## BT_2141 Putative N-acetylmuramoyl-L-alanine amidase amiA, Bacteroides thetaiotaomicron

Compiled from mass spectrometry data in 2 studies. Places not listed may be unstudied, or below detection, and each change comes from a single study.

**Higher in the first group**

glucose-6-phosphate dehydrogenase (BT1221) deletion vs wild type — outer membrane vesicles from cultures of Bacteroides thetaiotaomicron VPI-5482 — 2.6-fold (n=5)

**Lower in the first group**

egg-white protein vs glucose as sole carbon source — Bacteroides thetaiotaomicron VPI-5482 cultures in minimal medium — 2.9-fold (n=3)
mucin vs glucose as sole carbon source — Bacteroides thetaiotaomicron VPI-5482 cultures in minimal medium — quantified only in Glucose (n=3)